Title: H1-5 (H1.5 linker histone, cluster member), Bos taurus

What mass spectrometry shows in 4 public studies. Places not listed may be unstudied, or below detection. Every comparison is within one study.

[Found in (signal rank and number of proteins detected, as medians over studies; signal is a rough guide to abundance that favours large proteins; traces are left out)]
* milk somatic cells [rank 20 of 1500 (1 study)]
* blastocyst [rank 240 of 2300 (1 study)]
* rumen epithelium [rank 800 of 3000 (1 study)]
* arcuate nucleus [rank 2200 of 4300 (1 study)]